## CTHT_0041050, Tubulin beta chain in Chaetomium thermophilum

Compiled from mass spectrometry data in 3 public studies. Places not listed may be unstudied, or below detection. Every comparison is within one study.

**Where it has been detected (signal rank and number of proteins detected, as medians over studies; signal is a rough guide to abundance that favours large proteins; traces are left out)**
* cultured cells	#56 of 5000 (1 study)
* mycelium	#79 of 3700 (1 study)

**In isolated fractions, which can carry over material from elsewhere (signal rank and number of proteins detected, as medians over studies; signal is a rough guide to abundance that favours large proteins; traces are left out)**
* cultured cells, high-molecular-weight SEC fractions	#100 of 3000 (1 study)